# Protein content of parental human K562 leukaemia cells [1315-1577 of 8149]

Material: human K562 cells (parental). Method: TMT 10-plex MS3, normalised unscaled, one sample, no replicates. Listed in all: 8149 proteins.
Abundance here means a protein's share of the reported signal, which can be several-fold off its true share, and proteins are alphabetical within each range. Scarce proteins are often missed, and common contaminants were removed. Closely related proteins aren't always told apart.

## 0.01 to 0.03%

| gene | description |
| --- | --- |
| AASDHPPT | L-aminoadipate-semialdehyde dehydrogenase-phosphopantetheinyl transferase |
| AC010132.3 |  |
| AC138811.2 |  |
| ACAD9 | Complex I assembly factor ACAD9, mitochondrial |
| ACSL4 | Long-chain-fatty-acid--CoA ligase 4 |
| ACSS2 | Acetyl-coenzyme A synthetase, cytoplasmic |
| ACTR1A | Alpha-centractin |
| ADRM1 | Proteasomal ubiquitin receptor ADRM1 |
| AGO2 | Protein argonaute-2 |
| AK1 | Adenylate kinase isoenzyme 1 |
| AKAP8L | A-kinase anchor protein 8-like |
| ANAPC1 | Anaphase-promoting complex subunit 1 |
| ANKRD17 | Ankyrin repeat domain-containing protein 17 |
| ANLN | Anillin |
| ANXA3 | Annexin A3 |
| ANXA4 | Annexin A4 |
| APRT | Adenine phosphoribosyltransferase |
| ARAP1 | Arf-GAP with Rho-GAP domain, ANK repeat and PH domain-containing protein 1 |
| ARPC1B | Actin-related protein 2/3 complex subunit 1B |
| ASAH1 | Acid ceramidase |
| ATP2B1 | Plasma membrane calcium-transporting ATPase 1 |
| ATP6V0A1 | V-type proton ATPase 116 kDa subunit a 1 |
| ATP6V1E1 | V-type proton ATPase subunit E 1 |
| ATP6V1H | V-type proton ATPase subunit H |
| BAIAP2 | BAR/IMD domain-containing adapter protein 2 |
| BAZ1A | Bromodomain adjacent to zinc finger domain protein 1A |
| BCCIP | BRCA2 and CDKN1A-interacting protein |
| BCL2L13 | Bcl-2-like protein 13 |
| BCR | Breakpoint cluster region protein |
| BOP1 | Ribosome biogenesis protein BOP1 |
| BPNT1 | 3'(2'),5'-bisphosphate nucleotidase 1 |
| BRD8 | Bromodomain-containing protein 8 |
| BZW1 | eIF5-mimic protein 2 |
| CAPG | Macrophage-capping protein |
| CARM1 | Histone-arginine methyltransferase CARM1 |
| CC2D1A | Coiled-coil and C2 domain-containing protein 1A |
| CCDC6 | Coiled-coil domain-containing protein 6 |
| CDK12 | Cyclin-dependent kinase 12 |
| CDK5RAP2 | CDK5 regulatory subunit-associated protein 2 |
| CDKAL1 | Threonylcarbamoyladenosine tRNA methylthiotransferase |
| CELF1 | CUGBP Elav-like family member 1 |
| CHAF1B | Chromatin assembly factor 1 subunit B |
| CHMP4B | Charged multivesicular body protein 4b |
| CIP2A | Protein CIP2A |
| CLPX | ATP-dependent clpX-like chaperone, mitochondrial |
| CLTB | Clathrin light chain B |
| CNOT10 | CCR4-NOT transcription complex subunit 10 |
| COPS2 | COP9 signalosome complex subunit 2 |
| COPS4 | COP9 signalosome complex subunit 4 |
| CSNK2A1 | Casein kinase II subunit alpha |
| CSNK2A2 | Casein kinase II subunit alpha' |
| CT45A10 | Cancer/testis antigen family 45 member A10 |
| CUTA | Protein CutA |
| CYP51A1 | Lanosterol 14-alpha demethylase |
| DDX10 | Probable ATP-dependent RNA helicase DDX10 |
| DDX41 | Probable ATP-dependent RNA helicase DDX41 |
| DDX52 | Probable ATP-dependent RNA helicase DDX52 |
| DHX38 | Pre-mRNA-splicing factor ATP-dependent RNA helicase PRP16 |
| DIDO1 | Death-inducer obliterator 1 |
| DIP2B | Disco-interacting protein 2 homolog B |
| DNAJC3 | DnaJ homolog subfamily C member 3 |
| DNAJC8 | DnaJ homolog subfamily C member 8 |
| DNTTIP2 | Deoxynucleotidyltransferase terminal-interacting protein 2 |
| ECH1 | Delta(3,5)-Delta(2,4)-dienoyl-CoA isomerase, mitochondrial |
| EHMT2 | Histone-lysine N-methyltransferase EHMT2 |
| EIF3K | Eukaryotic translation initiation factor 3 subunit K |
| EIF6 | Eukaryotic translation initiation factor 6 |
| ELAVL1 | ELAV-like protein 1 |
| ELOB | Elongin-B |
| EMC1 | ER membrane protein complex subunit 1 |
| EML4 | Echinoderm microtubule-associated protein-like 4 |
| ERAP1 | Endoplasmic reticulum aminopeptidase 1 |
| ERCC6L | DNA excision repair protein ERCC-6-like |
| ERO1A | ERO1-like protein alpha |
| EWSR1 | RNA-binding protein EWS |
| EXOC5 | Exocyst complex component 5 |
| EXOC7 | Exocyst complex component 7 |
| EXOC8 | Exocyst complex component 8 |
| FAF2 | FAS-associated factor 2 |
| FAM120A | Constitutive coactivator of PPAR-gamma-like protein 1 |
| FAM129A | family with sequence similarity 129 member A |
| FAM208A | family with sequence similarity 208 member A |
| FARSA | Phenylalanine--tRNA ligase alpha subunit |
| FECH | Ferrochelatase, mitochondrial |
| FKBP15 | FK506-binding protein 15 |
| FKBP3 | Peptidyl-prolyl cis-trans isomerase FKBP3 |
| GAK | Cyclin-G-associated kinase |
| GDI1 | Rab GDP dissociation inhibitor alpha |
| GLMN | Glomulin |
| GLRX3 | Glutaredoxin-3 |
| GRHPR | Glyoxylate reductase/hydroxypyruvate reductase |
| GRSF1 | G-rich sequence factor 1 |
| GSTK1 | Glutathione S-transferase kappa 1 |
| H1FX | H1 histone family member X |
| HDAC2 | Histone deacetylase 2 |
| HDGFL2 | Hepatoma-derived growth factor-related protein 2 |
| HEBP2 | Heme-binding protein 2 |
| HERC1 | Probable E3 ubiquitin-protein ligase HERC1 |
| HIBCH | 3-hydroxyisobutyryl-CoA hydrolase, mitochondrial |
| HIST2H3D | histone cluster 2 H3 family member d |
| HMGN5 | High mobility group nucleosome-binding domain-containing protein 5 |
| HSPBP1 | Hsp70-binding protein 1 |
| IDI1 | Isopentenyl-diphosphate Delta-isomerase 1 |
| INTS1 | Integrator complex subunit 1 |
| IPO11 | Importin-11 |
| IPO8 | Importin-8 |
| KIF13B | Kinesin-like protein KIF13B |
| KIF1B | Kinesin-like protein KIF1B |
| KIF1BP | KIF1 binding protein |
| KMT2D | Histone-lysine N-methyltransferase 2D |
| KRR1 | KRR1 small subunit processome component homolog |
| KYAT3 | Kynurenine--oxoglutarate transaminase 3 |
| LACTB2 | Endoribonuclease LACTB2 |
| LARS2 | Leucine--tRNA ligase, mitochondrial |
| LIN28B | Protein lin-28 homolog B |
| LMAN2 | Vesicular integral-membrane protein VIP36 |
| LTV1 | Protein LTV1 homolog |
| LUZP1 | Leucine zipper protein 1 |
| LZIC | Protein LZIC |
| MAGEB2 | Melanoma-associated antigen B2 |
| MAP2K1 | Dual specificity mitogen-activated protein kinase kinase 1 |
| MAP3K4 | Mitogen-activated protein kinase kinase kinase 4 |
| MARCKSL1 | MARCKS-related protein |
| MAT2A | S-adenosylmethionine synthase isoform type-2 |
| MCTS1 | Malignant T-cell-amplified sequence 1 |
| MLEC | Malectin |
| MMS19 | MMS19 nucleotide excision repair protein homolog |
| MON2 | Protein MON2 homolog |
| MRPS22 | Small ribosomal subunit protein mS22 |
| MRPS5 | Small ribosomal subunit protein uS5m |
| MRPS9 | Small ribosomal subunit protein uS9m |
| MTA1 | Metastasis-associated protein MTA1 |
| MTR | Methionine synthase |
| MUT | methylmalonyl-CoA mutase |
| MYL6 | Myosin light polypeptide 6 |
| NAA25 | N-alpha-acetyltransferase 25, NatB auxiliary subunit |
| NAA50 | N-alpha-acetyltransferase 50 |
| NACA | nascent polypeptide-associated complex alpha subunit |
| NAE1 | NEDD8-activating enzyme E1 regulatory subunit |
| NDUFA10 | NADH dehydrogenase [ubiquinone] 1 alpha subcomplex subunit 10, mitochondrial |
| NDUFS3 | NADH dehydrogenase [ubiquinone] iron-sulfur protein 3, mitochondrial |
| NDUFV1 | NADH dehydrogenase [ubiquinone] flavoprotein 1, mitochondrial |
| NDUFV3 | NADH dehydrogenase [ubiquinone] flavoprotein 3, mitochondrial |
| NFS1 | Cysteine desulfurase |
| NGLY1 | Peptide-N(4)-(N-acetyl-beta-glucosaminyl)asparagine amidase |
| NQO1 | NAD(P)H dehydrogenase [quinone] 1 |
| NSFL1C | NSFL1 cofactor p47 |
| NUCKS1 | Nuclear ubiquitous casein and cyclin-dependent kinase substrate 1 |
| NUDT5 | ADP-sugar pyrophosphatase |
| NUFIP2 | FMR1-interacting protein NUFIP2 |
| NUP62 | Nuclear pore glycoprotein p62 |
| NVL | Nuclear valosin-containing protein-like |
| NXF1 | Nuclear RNA export factor 1 |
| OTUB1 | Ubiquitin thioesterase OTUB1 |
| PACSIN2 | Protein kinase C and casein kinase substrate in neurons protein 2 |
| PAF1 | RNA polymerase II-associated factor 1 homolog |
| PBDC1 | Protein PBDC1 |
| PC | Pyruvate carboxylase, mitochondrial |
| PFDN6 | Prefoldin subunit 6 |
| PFKM | ATP-dependent 6-phosphofructokinase, muscle type |
| PHKB | Phosphorylase b kinase regulatory subunit beta |
| PLCB3 | 1-phosphatidylinositol 4,5-bisphosphate phosphodiesterase beta-3 |
| POLR2A | DNA-directed RNA polymerase II subunit RPB1 |
| POLR3B | DNA-directed RNA polymerase III subunit RPC2 |
| PPIL1 | Peptidyl-prolyl cis-trans isomerase-like 1 |
| PPIL4 | Peptidyl-prolyl cis-trans isomerase-like 4 |
| PPP1R10 | Serine/threonine-protein phosphatase 1 regulatory subunit 10 |
| PPP4R1 | Serine/threonine-protein phosphatase 4 regulatory subunit 1 |
| PREPL | Prolyl endopeptidase-like |
| PRKAG1 | 5'-AMP-activated protein kinase subunit gamma-1 |
| PRKAR2A | cAMP-dependent protein kinase type II-alpha regulatory subunit |
| PRKAR2B | cAMP-dependent protein kinase type II-beta regulatory subunit |
| PRPF31 | U4/U6 small nuclear ribonucleoprotein Prp31 |
| PRPS1 | Ribose-phosphate pyrophosphokinase 1 |
| PSMB1 | Proteasome subunit beta type-1 |
| PSMB4 | Proteasome subunit beta type-4 |
| PSMD8 | 26S proteasome non-ATPase regulatory subunit 8 |
| PSME2 | Proteasome activator complex subunit 2 |
| PTCD3 | Small ribosomal subunit protein mS39 |
| PTGES2 | Prostaglandin E synthase 2 |
| QPRT | Nicotinate-nucleotide pyrophosphorylase [carboxylating] |
| RAB27A | Ras-related protein Rab-27A |
| RAB35 | Ras-related protein Rab-35 |
| RABEP1 | Rab GTPase-binding effector protein 1 |
| RABL6 | Rab-like protein 6 |
| RAD21 | Double-strand-break repair protein rad21 homolog |
| RAE1 | mRNA export factor RAE1 |
| RBM17 | Splicing factor 45 |
| RBM6 | RNA-binding protein 6 |
| RCOR1 | REST corepressor 1 |
| RCSD1 | CapZ-interacting protein |
| REXO4 | RNA exonuclease 4 |
| RFC1 | Replication factor C subunit 1 |
| RFC5 | Replication factor C subunit 5 |
| RHOG | Rho-related GTP-binding protein RhoG |
| RPL14 | Large ribosomal subunit protein eL14 |
| RPL22 | Large ribosomal subunit protein eL22 |
| RPL32 | Large ribosomal subunit protein eL32 |
| RPRD2 | Regulation of nuclear pre-mRNA domain-containing protein 2 |
| RPS13 | Small ribosomal subunit protein uS15 |
| RPS20 | Small ribosomal subunit protein uS10 |
| RREB1 | Ras-responsive element-binding protein 1 |
| SAP18 | Histone deacetylase complex subunit SAP18 |
| SEC23IP | SEC23-interacting protein |
| SELENBP1 | Methanethiol oxidase |
| SFXN1 | Sideroflexin-1 |
| SLC27A2 | Long-chain fatty acid transport protein 2 |
| SLC4A1AP | Kanadaptin |
| SLC9A3R1 | SLC9A3 regulator 1 |
| SMC5 | Structural maintenance of chromosomes protein 5 |
| SMU1 | WD40 repeat-containing protein SMU1 |
| SNRPA1 | U2 small nuclear ribonucleoprotein A' |
| SOD2 | Superoxide dismutase [Mn], mitochondrial |
| SRI | Sorcin |
| SRRM1 | Serine/arginine repetitive matrix protein 1 |
| STIM1 | Stromal interaction molecule 1 |
| STRN | Striatin |
| STXBP1 | Syntaxin-binding protein 1 |
| STXBP3 | Syntaxin-binding protein 3 |
| TBCD | Tubulin-specific chaperone D |
| TFG | Protein TFG |
| THOC5 | THO complex subunit 5 |
| THUMPD3 | tRNA (guanine(6)-N(2))-methyltransferase THUMP3 |
| THYN1 | Thymocyte nuclear protein 1 |
| TMED10 | Transmembrane emp24 domain-containing protein 10 |
| TMED2 | Transmembrane emp24 domain-containing protein 2 |
| TMEM189-UBE2V1 | TMEM189-UBE2V1 readthrough |
| TOMM34 | Mitochondrial import receptor subunit TOM34 |
| TPM3 | Tropomyosin alpha-3 chain |
| TRIP10 | Cdc42-interacting protein 4 |
| TRIP11 | Thyroid receptor-interacting protein 11 |
| TRIP13 | Pachytene checkpoint protein 2 homolog |
| TRMT2A | tRNA (uracil-5-)-methyltransferase homolog A |
| TRPV2 | Transient receptor potential cation channel subfamily V member 2 |
| TSG101 | Tumor susceptibility gene 101 protein |
| TSNAX | Translin-associated protein X |
| TTC4 | Tetratricopeptide repeat protein 4 |
| TUBA1C | Tubulin alpha-1C chain |
| UBE2K | Ubiquitin-conjugating enzyme E2 K |
| UBE4B | Ubiquitin conjugation factor E4 B |
| UBR3 | E3 ubiquitin-protein ligase UBR3 |
| UBXN1 | UBX domain-containing protein 1 |
| UPF2 | Regulator of nonsense transcripts 2 |
| UQCRB | Cytochrome b-c1 complex subunit 7 |
| USP39 | Ubiquitin carboxyl-terminal hydrolase 39 |
| USP8 | Ubiquitin carboxyl-terminal hydrolase 8 |
| VAPB | Vesicle-associated membrane protein-associated protein B/C |
| VCPIP1 | Deubiquitinating protein VCPIP1 |
| VPS26A | Vacuolar protein sorting-associated protein 26A |
| WASHC5 | WASH complex subunit 5 |
| WBP11 | WW domain-binding protein 11 |
| WDR12 | Ribosome biogenesis protein WDR12 |
| WDR75 | WD repeat-containing protein 75 |
| WNK1 | Serine/threonine-protein kinase WNK1 |
| WRN | Bifunctional 3'-5' exonuclease/ATP-dependent helicase WRN |
| XPC | DNA repair protein complementing XP-C cells |
| XPNPEP1 | Xaa-Pro aminopeptidase 1 |
| XPO4 | Exportin-4 |
| ZCCHC8 | Zinc finger CCHC domain-containing protein 8 |
| ZMPSTE24 | CAAX prenyl protease 1 homolog |
| ZNF326 | DBIRD complex subunit ZNF326 |
| ZNF451 | E3 SUMO-protein ligase ZNF451 |
| ZNF598 | E3 ubiquitin-protein ligase ZNF598 |